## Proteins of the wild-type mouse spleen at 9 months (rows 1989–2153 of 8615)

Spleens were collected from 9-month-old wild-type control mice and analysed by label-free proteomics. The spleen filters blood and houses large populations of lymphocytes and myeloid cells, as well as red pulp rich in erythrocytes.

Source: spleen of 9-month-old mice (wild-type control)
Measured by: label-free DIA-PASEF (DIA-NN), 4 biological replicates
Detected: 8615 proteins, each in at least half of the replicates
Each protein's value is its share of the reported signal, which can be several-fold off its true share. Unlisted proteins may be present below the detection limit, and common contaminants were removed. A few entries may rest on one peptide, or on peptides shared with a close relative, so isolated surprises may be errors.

{"rank": 1989, "gene name": "Pik3r4", "description": "Phosphoinositide 3-kinase regulatory subunit 4", "amount (ppm)": 85, "found in": "4/4"}
{"rank": 1990, "gene name": "Abcb11", "description": "Bile salt export pump", "amount (ppm)": 85, "found in": "4/4"}
{"rank": 1991, "gene name": "Fcgr2", "description": "Low affinity immunoglobulin gamma Fc region receptor II", "amount (ppm)": 85, "found in": "4/4"}
{"rank": 1992, "gene name": "Sephs1", "description": "Selenide, water dikinase 1", "amount (ppm)": 85, "found in": "4/4"}
{"rank": 1993, "gene name": "Mprip", "description": "Myosin phosphatase Rho-interacting protein", "amount (ppm)": 84, "found in": "4/4"}
{"rank": 1994, "gene name": "Hspa2", "description": "Heat shock-related 70 kDa protein 2", "amount (ppm)": 84, "found in": "4/4"}
{"rank": 1995, "gene name": "Dynlrb1", "description": "Dynein light chain roadblock-type 1", "amount (ppm)": 84, "found in": "4/4"}
{"rank": 1996, "gene name": "Pdcd5", "description": "Programmed cell death protein 5", "amount (ppm)": 84, "found in": "4/4"}
{"rank": 1997, "gene name": "Oplah", "description": "5-oxoprolinase", "amount (ppm)": 84, "found in": "4/4"}
{"rank": 1998, "gene name": "Srsf11", "description": "Serine and arginine-rich splicing factor 11", "amount (ppm)": 84, "found in": "4/4"}
{"rank": 1999, "gene name": "Rbm17", "description": "Splicing factor 45", "amount (ppm)": 84, "found in": "4/4"}
{"rank": 2000, "gene name": "Dnase2", "description": "Deoxyribonuclease-2-alpha", "amount (ppm)": 84, "found in": "4/4"}
{"rank": 2001, "gene name": "Tfam", "description": "Transcription factor A, mitochondrial", "amount (ppm)": 84, "found in": "4/4"}
{"rank": 2002, "gene name": "Nfkb1", "description": "Nuclear factor NF-kappa-B p105 subunit", "amount (ppm)": 84, "found in": "4/4"}
{"rank": 2003, "gene name": "Stab2", "description": "Stabilin-2", "amount (ppm)": 84, "found in": "4/4"}
{"rank": 2004, "gene name": "Mrps34", "description": "Small ribosomal subunit protein mS34", "amount (ppm)": 84, "found in": "4/4"}
{"rank": 2005, "gene name": "Msra", "description": "Mitochondrial peptide methionine sulfoxide reductase", "amount (ppm)": 84, "found in": "4/4"}
{"rank": 2006, "gene name": "Lgals9", "description": "Galectin-9", "amount (ppm)": 84, "found in": "4/4"}
{"rank": 2007, "gene name": "Slc27a5", "description": "Long-chain fatty acid transport protein 5", "amount (ppm)": 84, "found in": "4/4"}
{"rank": 2008, "gene name": "Mat2b", "description": "Methionine adenosyltransferase 2 subunit beta", "amount (ppm)": 84, "found in": "4/4"}
{"rank": 2009, "gene name": "Atp8a1", "description": "Phospholipid-transporting ATPase IA", "amount (ppm)": 84, "found in": "4/4"}
{"rank": 2010, "gene name": "Washc2", "description": "WASH complex subunit 2", "amount (ppm)": 84, "found in": "4/4"}
{"rank": 2011, "gene name": "Lactb", "description": "Serine beta-lactamase-like protein LACTB, mitochondrial", "amount (ppm)": 84, "found in": "4/4"}
{"rank": 2012, "gene name": "Epb42", "description": "Protein 4.2", "amount (ppm)": 83, "found in": "4/4"}
{"rank": 2013, "gene name": "Map2k4", "description": "Dual specificity mitogen-activated protein kinase kinase 4", "amount (ppm)": 83, "found in": "4/4"}
{"rank": 2014, "gene name": "Igkv1-117", "description": "Immunoglobulin kappa variable 1-117", "amount (ppm)": 83, "found in": "4/4"}
{"rank": 2015, "gene name": "Ppox", "description": "Protoporphyrinogen oxidase", "amount (ppm)": 83, "found in": "4/4"}
{"rank": 2016, "gene name": "Arhgef6", "description": "Rho guanine nucleotide exchange factor 6", "amount (ppm)": 83, "found in": "4/4"}
{"rank": 2017, "gene name": "Zmynd8", "description": "Zinc finger, MYND-type containing 8", "amount (ppm)": 83, "found in": "4/4"}
{"rank": 2018, "gene name": "Vps25", "description": "Vacuolar protein-sorting-associated protein 25", "amount (ppm)": 83, "found in": "4/4"}
{"rank": 2019, "gene name": "Rpl36a", "description": "Large ribosomal subunit protein eL42", "amount (ppm)": 83, "found in": "4/4"}
{"rank": 2020, "gene name": "Lmcd1", "description": "LIM and cysteine-rich domains protein 1", "amount (ppm)": 83, "found in": "4/4"}
{"rank": 2021, "gene name": "Elp1", "description": "Elongator complex protein 1", "amount (ppm)": 83, "found in": "4/4"}
{"rank": 2022, "gene name": "Sh3gl1", "description": "Endophilin-A2", "amount (ppm)": 83, "found in": "4/4"}
{"rank": 2023, "gene name": "Cyria", "description": "CYFIP-related Rac1 interactor A", "amount (ppm)": 83, "found in": "4/4"}
{"rank": 2024, "gene name": "Gmfb", "description": "Glia maturation factor beta", "amount (ppm)": 83, "found in": "4/4"}
{"rank": 2025, "gene name": "Nae1", "description": "NEDD8-activating enzyme E1 regulatory subunit", "amount (ppm)": 83, "found in": "4/4"}
{"rank": 2026, "gene name": "Nipsnap2", "description": "Protein NipSnap homolog 2", "amount (ppm)": 83, "found in": "4/4"}
{"rank": 2027, "gene name": "Cdc42bpb", "description": "Serine/threonine-protein kinase MRCK beta", "amount (ppm)": 83, "found in": "4/4"}
{"rank": 2028, "gene name": "Nfkb2", "description": "Nuclear factor NF-kappa-B p100 subunit", "amount (ppm)": 82, "found in": "4/4"}
{"rank": 2029, "gene name": "Rbpms", "description": "RNA-binding protein with multiple splicing", "amount (ppm)": 82, "found in": "4/4"}
{"rank": 2030, "gene name": "Eif2a", "description": "Eukaryotic translation initiation factor 2A", "amount (ppm)": 82, "found in": "4/4"}
{"rank": 2031, "gene name": "Nlrx1", "description": "NLR family member X1", "amount (ppm)": 82, "found in": "4/4"}
{"rank": 2032, "gene name": "Ykt6", "description": "Synaptobrevin homolog YKT6", "amount (ppm)": 82, "found in": "4/4"}
{"rank": 2033, "gene name": "Ybx3", "description": "Y-box-binding protein 3", "amount (ppm)": 82, "found in": "4/4"}
{"rank": 2034, "gene name": "Ces1f", "description": "Carboxylesterase 1F", "amount (ppm)": 82, "found in": "4/4"}
{"rank": 2035, "gene name": "Rab3gap1", "description": "Rab3 GTPase-activating protein catalytic subunit", "amount (ppm)": 82, "found in": "4/4"}
{"rank": 2036, "gene name": "Agfg1", "description": "Arf-GAP domain and FG repeat-containing protein 1", "amount (ppm)": 82, "found in": "4/4"}
{"rank": 2037, "gene name": "Acy1", "description": "Aminoacylase-1", "amount (ppm)": 82, "found in": "4/4"}
{"rank": 2038, "gene name": "Ahcyl1", "description": "S-adenosylhomocysteine hydrolase-like protein 1", "amount (ppm)": 82, "found in": "4/4"}
{"rank": 2039, "gene name": "Gmppa", "description": "Mannose-1-phosphate guanylyltransferase regulatory subunit alpha", "amount (ppm)": 82, "found in": "4/4"}
{"rank": 2040, "gene name": "Smap2", "description": "Stromal membrane-associated protein 2", "amount (ppm)": 82, "found in": "4/4"}
{"rank": 2041, "gene name": "Grpel1", "description": "GrpE protein homolog 1, mitochondrial", "amount (ppm)": 82, "found in": "4/4"}
{"rank": 2042, "gene name": "Napg", "description": "Gamma-soluble NSF attachment protein", "amount (ppm)": 82, "found in": "4/4"}
{"rank": 2043, "gene name": "Gga1", "description": "ADP-ribosylation factor-binding protein GGA1", "amount (ppm)": 82, "found in": "4/4"}
{"rank": 2044, "gene name": "Igbp1", "description": "Immunoglobulin-binding protein 1", "amount (ppm)": 82, "found in": "4/4"}
{"rank": 2045, "gene name": "Crocc", "description": "Rootletin", "amount (ppm)": 82, "found in": "4/4"}
{"rank": 2046, "gene name": "Pacs1", "description": "Phosphofurin acidic cluster sorting protein 1", "amount (ppm)": 81, "found in": "4/4"}
{"rank": 2047, "gene name": "Mtarc1", "description": "Mitochondrial amidoxime-reducing component 1", "amount (ppm)": 81, "found in": "4/4"}
{"rank": 2048, "gene name": "Trappc8", "description": "Trafficking protein particle complex 8", "amount (ppm)": 81, "found in": "4/4"}
{"rank": 2049, "gene name": "Lama5", "description": "Laminin subunit alpha-5", "amount (ppm)": 81, "found in": "4/4"}
{"rank": 2050, "gene name": "Ogfr", "description": "Opioid growth factor receptor", "amount (ppm)": 81, "found in": "4/4"}
{"rank": 2051, "gene name": "Gdpd2", "description": "Glycerophosphoinositol inositolphosphodiesterase GDPD2", "amount (ppm)": 81, "found in": "4/4"}
{"rank": 2052, "gene name": "Nup133", "description": "Nuclear pore complex protein Nup133", "amount (ppm)": 81, "found in": "4/4"}
{"rank": 2053, "gene name": "Tmsb4x", "description": "Thymosin beta-4", "amount (ppm)": 81, "found in": "4/4"}
{"rank": 2054, "gene name": "Igfbp7", "description": "Insulin-like growth factor-binding protein 7", "amount (ppm)": 81, "found in": "4/4"}
{"rank": 2055, "gene name": "Nadk2", "description": "NAD kinase 2, mitochondrial", "amount (ppm)": 80, "found in": "4/4"}
{"rank": 2056, "gene name": "Cpsf1", "description": "Cleavage and polyadenylation specificity factor subunit 1", "amount (ppm)": 80, "found in": "4/4"}
{"rank": 2057, "gene name": "Ugt1a9", "description": "UDP-glucuronosyltransferase 1A9", "amount (ppm)": 80, "found in": "4/4"}
{"rank": 2058, "gene name": "Rela", "description": "Transcription factor p65", "amount (ppm)": 80, "found in": "4/4"}
{"rank": 2059, "gene name": "Gucy1a1", "description": "Guanylate cyclase soluble subunit alpha-1", "amount (ppm)": 80, "found in": "4/4"}
{"rank": 2060, "gene name": "Fubp3", "description": "Far upstream element (FUSE) binding protein 3", "amount (ppm)": 80, "found in": "4/4"}
{"rank": 2061, "gene name": "Marchf6", "description": "E3 ubiquitin-protein ligase MARCHF6", "amount (ppm)": 80, "found in": "4/4"}
{"rank": 2062, "gene name": "Nr3c1", "description": "Glucocorticoid receptor", "amount (ppm)": 80, "found in": "4/4"}
{"rank": 2063, "gene name": "Papss2", "description": "Bifunctional 3'-phosphoadenosine 5'-phosphosulfate synthase 2", "amount (ppm)": 80, "found in": "4/4"}
{"rank": 2064, "gene name": "Pycr2", "description": "Pyrroline-5-carboxylate reductase 2", "amount (ppm)": 80, "found in": "4/4"}
{"rank": 2065, "gene name": "Cmas", "description": "N-acylneuraminate cytidylyltransferase", "amount (ppm)": 80, "found in": "4/4"}
{"rank": 2066, "gene name": "Cfb", "description": "Complement factor B", "amount (ppm)": 80, "found in": "4/4"}
{"rank": 2067, "gene name": "Dido1", "description": "Death-inducer obliterator 1", "amount (ppm)": 80, "found in": "4/4"}
{"rank": 2068, "gene name": "Slmap", "description": "Sarcolemmal membrane-associated protein", "amount (ppm)": 80, "found in": "4/4"}
{"rank": 2069, "gene name": "Man2b2", "description": "Epididymis-specific alpha-mannosidase", "amount (ppm)": 80, "found in": "4/4"}
{"rank": 2070, "gene name": "Abcb10", "description": "ATP-binding cassette sub-family B member 10, mitochondrial", "amount (ppm)": 80, "found in": "4/4"}
{"rank": 2071, "gene name": "Pgrmc2", "description": "Membrane-associated progesterone receptor component 2", "amount (ppm)": 80, "found in": "4/4"}
{"rank": 2072, "gene name": "Cd99", "description": "CD99 antigen", "amount (ppm)": 80, "found in": "4/4"}
{"rank": 2073, "gene name": "Gne", "description": "Bifunctional UDP-N-acetylglucosamine 2-epimerase/N-acetylmannosamine kinase", "amount (ppm)": 80, "found in": "4/4"}
{"rank": 2074, "gene name": "Bdh1", "description": "D-beta-hydroxybutyrate dehydrogenase, mitochondrial", "amount (ppm)": 79, "found in": "4/4"}
{"rank": 2075, "gene name": "Ufd1", "description": "Ubiquitin recognition factor in ER-associated degradation protein 1", "amount (ppm)": 79, "found in": "4/4"}
{"rank": 2076, "gene name": "Sec63", "description": "Translocation protein SEC63 homolog", "amount (ppm)": 79, "found in": "4/4"}
{"rank": 2077, "gene name": "Nt5e", "description": "5'-nucleotidase", "amount (ppm)": 79, "found in": "4/4"}
{"rank": 2078, "gene name": "Fam162a", "description": "Protein FAM162A", "amount (ppm)": 79, "found in": "4/4"}
{"rank": 2079, "gene name": "Pik3r1", "description": "Phosphatidylinositol 3-kinase regulatory subunit alpha", "amount (ppm)": 79, "found in": "4/4"}
{"rank": 2080, "gene name": "Lig1", "description": "DNA ligase 1", "amount (ppm)": 79, "found in": "4/4"}
{"rank": 2081, "gene name": "Slc25a24", "description": "Mitochondrial adenyl nucleotide antiporter SLC25A24", "amount (ppm)": 79, "found in": "4/4"}
{"rank": 2082, "gene name": "Cyfip2", "description": "Cytoplasmic FMR1-interacting protein 2", "amount (ppm)": 79, "found in": "4/4"}
{"rank": 2083, "gene name": "Ikzf3", "description": "Zinc finger protein Aiolos", "amount (ppm)": 79, "found in": "4/4"}
{"rank": 2084, "gene name": "Uqcrq", "description": "Cytochrome b-c1 complex subunit 8", "amount (ppm)": 79, "found in": "4/4"}
{"rank": 2085, "gene name": "Pon3", "description": "Serum paraoxonase/lactonase 3", "amount (ppm)": 79, "found in": "4/4"}
{"rank": 2086, "gene name": "Ddx39a", "description": "ATP-dependent RNA helicase DDX39A", "amount (ppm)": 79, "found in": "4/4"}
{"rank": 2087, "gene name": "Bola2", "description": "BolA-like protein 2", "amount (ppm)": 79, "found in": "4/4"}
{"rank": 2088, "gene name": "Hrg", "description": "Histidine-rich glycoprotein", "amount (ppm)": 79, "found in": "4/4"}
{"rank": 2089, "gene name": "Pdia5", "description": "Protein disulfide-isomerase A5", "amount (ppm)": 79, "found in": "4/4"}
{"rank": 2090, "gene name": "Tmed5", "description": "Transmembrane emp24 domain-containing protein 5", "amount (ppm)": 79, "found in": "4/4"}
{"rank": 2091, "gene name": "Ptpn12", "description": "Tyrosine-protein phosphatase non-receptor type 12", "amount (ppm)": 79, "found in": "4/4"}
{"rank": 2092, "gene name": "Hmga1", "description": "High mobility group protein HMG-I/HMG-Y", "amount (ppm)": 78, "found in": "4/4"}
{"rank": 2093, "gene name": "Asap1", "description": "Arf-GAP with SH3 domain, ANK repeat and PH domain-containing protein 1", "amount (ppm)": 78, "found in": "4/4"}
{"rank": 2094, "gene name": "Dennd4b", "description": "DENN domain-containing protein 4B", "amount (ppm)": 78, "found in": "4/4"}
{"rank": 2095, "gene name": "Ehhadh", "description": "Peroxisomal bifunctional enzyme", "amount (ppm)": 78, "found in": "4/4"}
{"rank": 2096, "gene name": "Hbb-bh0", "description": "Hemoglobin subunit beta-H0", "amount (ppm)": 78, "found in": "4/4"}
{"rank": 2097, "gene name": "Rad21", "description": "Double-strand-break repair protein rad21 homolog", "amount (ppm)": 78, "found in": "4/4"}
{"rank": 2098, "gene name": "Eefsec", "description": "Selenocysteine-specific elongation factor", "amount (ppm)": 78, "found in": "4/4"}
{"rank": 2099, "gene name": "Ero1a", "description": "ERO1-like protein alpha", "amount (ppm)": 78, "found in": "4/4"}
{"rank": 2100, "gene name": "Kynu", "description": "Kynureninase", "amount (ppm)": 78, "found in": "4/4"}
{"rank": 2101, "gene name": "Igkv14-111", "description": "Immunoglobulin kappa variable 14-111", "amount (ppm)": 78, "found in": "4/4"}
{"rank": 2102, "gene name": "Sec24b", "description": "SEC24 homolog B, COPII coat complex component", "amount (ppm)": 78, "found in": "4/4"}
{"rank": 2103, "gene name": "Fbln5", "description": "Fibulin-5", "amount (ppm)": 78, "found in": "4/4"}
{"rank": 2104, "gene name": "Stat6", "description": "Signal transducer and transcription activator 6", "amount (ppm)": 78, "found in": "4/4"}
{"rank": 2105, "gene name": "Lsm7", "description": "U6 snRNA-associated Sm-like protein LSm7", "amount (ppm)": 78, "found in": "4/4"}
{"rank": 2106, "gene name": "Tubb6", "description": "Tubulin beta-6 chain", "amount (ppm)": 78, "found in": "4/4"}
{"rank": 2107, "gene name": "Unc93b1", "description": "Protein unc-93 homolog B1", "amount (ppm)": 78, "found in": "4/4"}
{"rank": 2108, "gene name": "Hook3", "description": "Protein Hook homolog 3", "amount (ppm)": 77, "found in": "4/4"}
{"rank": 2109, "gene name": "Rsl1d1", "description": "Ribosomal L1 domain-containing protein 1", "amount (ppm)": 77, "found in": "4/4"}
{"rank": 2110, "gene name": "Ctnnbl1", "description": "Beta-catenin-like protein 1", "amount (ppm)": 77, "found in": "4/4"}
{"rank": 2111, "gene name": "Nrap", "description": "Nebulin-related-anchoring protein", "amount (ppm)": 77, "found in": "3/4"}
{"rank": 2112, "gene name": "Hbb-y", "description": "Hemoglobin subunit epsilon-Y2", "amount (ppm)": 77, "found in": "4/4"}
{"rank": 2113, "gene name": "Cul2", "description": "Cullin-2", "amount (ppm)": 77, "found in": "4/4"}
{"rank": 2114, "gene name": "Nudt16l1", "description": "Tudor-interacting repair regulator protein", "amount (ppm)": 77, "found in": "4/4"}
{"rank": 2115, "gene name": "Gatd1", "description": "Glutamine amidotransferase-like class 1 domain-containing protein 1", "amount (ppm)": 77, "found in": "4/4"}
{"rank": 2116, "gene name": "Wbp11", "description": "WW domain-binding protein 11", "amount (ppm)": 77, "found in": "4/4"}
{"rank": 2117, "gene name": "Adgre5", "description": "Adhesion G protein-coupled receptor E5", "amount (ppm)": 77, "found in": "4/4"}
{"rank": 2118, "gene name": "Dnajc7", "description": "DnaJ homolog subfamily C member 7", "amount (ppm)": 77, "found in": "4/4"}
{"rank": 2119, "gene name": "Prxl2b", "description": "Prostamide/prostaglandin F synthase", "amount (ppm)": 77, "found in": "4/4"}
{"rank": 2120, "gene name": "Eml5", "description": "Echinoderm microtubule-associated protein-like 5", "amount (ppm)": 77, "found in": "2/4"}
{"rank": 2121, "gene name": "Sdf2l1", "description": "Stromal cell-derived factor 2-like protein 1", "amount (ppm)": 77, "found in": "4/4"}
{"rank": 2122, "gene name": "Dpp9", "description": "Dipeptidyl peptidase 9", "amount (ppm)": 77, "found in": "4/4"}
{"rank": 2123, "gene name": "Arl8a", "description": "ADP-ribosylation factor-like protein 8A", "amount (ppm)": 77, "found in": "4/4"}
{"rank": 2124, "gene name": "Ppp2r5a", "description": "Serine/threonine-protein phosphatase 2A 56 kDa regulatory subunit alpha isoform", "amount (ppm)": 77, "found in": "4/4"}
{"rank": 2125, "gene name": "Dbt", "description": "Lipoamide acyltransferase component of branched-chain alpha-keto acid dehydrogenase complex, mitochondrial", "amount (ppm)": 77, "found in": "4/4"}
{"rank": 2126, "gene name": "Memo1", "description": "Protein MEMO1", "amount (ppm)": 77, "found in": "4/4"}
{"rank": 2127, "gene name": "Nup160", "description": "Nuclear pore complex protein Nup160", "amount (ppm)": 77, "found in": "4/4"}
{"rank": 2128, "gene name": "Arglu1", "description": "Arginine and glutamate-rich protein 1", "amount (ppm)": 77, "found in": "4/4"}
{"rank": 2129, "gene name": "Rufy1", "description": "RUN and FYVE domain-containing protein 1", "amount (ppm)": 76, "found in": "4/4"}
{"rank": 2130, "gene name": "Rnps1", "description": "RNA-binding protein with serine-rich domain 1", "amount (ppm)": 76, "found in": "4/4"}
{"rank": 2131, "gene name": "Trim25", "description": "E3 ubiquitin/ISG15 ligase TRIM25", "amount (ppm)": 76, "found in": "4/4"}
{"rank": 2132, "gene name": "Heatr1", "description": "HEAT repeat-containing protein 1", "amount (ppm)": 76, "found in": "4/4"}
{"rank": 2133, "gene name": "Srp54", "description": "Signal recognition particle subunit SRP54", "amount (ppm)": 76, "found in": "4/4"}
{"rank": 2134, "gene name": "Mtor", "description": "Serine/threonine-protein kinase mTOR", "amount (ppm)": 76, "found in": "4/4"}
{"rank": 2135, "gene name": "Qki", "description": "KH domain-containing RNA-binding protein QKI", "amount (ppm)": 76, "found in": "4/4"}
{"rank": 2136, "gene name": "Smc2", "description": "Structural maintenance of chromosomes protein 2", "amount (ppm)": 76, "found in": "4/4"}
{"rank": 2137, "gene name": "Tbcd", "description": "Tubulin-specific chaperone D", "amount (ppm)": 76, "found in": "4/4"}
{"rank": 2138, "gene name": "Ptms", "description": "Parathymosin", "amount (ppm)": 76, "found in": "4/4"}
{"rank": 2139, "gene name": "Spn", "description": "Leukosialin", "amount (ppm)": 76, "found in": "4/4"}
{"rank": 2140, "gene name": "Atp5f1e", "description": "ATP synthase F(1) complex subunit epsilon, mitochondrial", "amount (ppm)": 76, "found in": "4/4"}
{"rank": 2141, "gene name": "Hip1r", "description": "Huntingtin-interacting protein 1-related protein", "amount (ppm)": 76, "found in": "4/4"}
{"rank": 2142, "gene name": "Lpcat2", "description": "Lysophosphatidylcholine acyltransferase 2", "amount (ppm)": 76, "found in": "4/4"}
{"rank": 2143, "gene name": "Ndufa7", "description": "NADH dehydrogenase [ubiquinone] 1 alpha subcomplex subunit 7", "amount (ppm)": 75, "found in": "4/4"}
{"rank": 2144, "gene name": "Fxr1", "description": "RNA-binding protein FXR1", "amount (ppm)": 75, "found in": "4/4"}
{"rank": 2145, "gene name": "Emc1", "description": "ER membrane protein complex subunit 1", "amount (ppm)": 75, "found in": "4/4"}
{"rank": 2146, "gene name": "Rab8a", "description": "Ras-related protein Rab-8A", "amount (ppm)": 75, "found in": "4/4"}
{"rank": 2147, "gene name": "Adprs", "description": "ADP-ribosylhydrolase ARH3", "amount (ppm)": 75, "found in": "4/4"}
{"rank": 2148, "gene name": "Mapkapk2", "description": "MAP kinase-activated protein kinase 2", "amount (ppm)": 75, "found in": "4/4"}
{"rank": 2149, "gene name": "Pxn", "description": "Paxillin", "amount (ppm)": 75, "found in": "4/4"}
{"rank": 2150, "gene name": "Papola", "description": "Poly(A) polymerase alpha", "amount (ppm)": 75, "found in": "4/4"}
{"rank": 2151, "gene name": "Hmgb3", "description": "High mobility group protein B3", "amount (ppm)": 75, "found in": "4/4"}
{"rank": 2152, "gene name": "Gtpbp1", "description": "GTP-binding protein 1", "amount (ppm)": 75, "found in": "4/4"}
{"rank": 2153, "gene name": "Nfu1", "description": "NFU1 iron-sulfur cluster scaffold homolog, mitochondrial", "amount (ppm)": 75, "found in": "4/4"}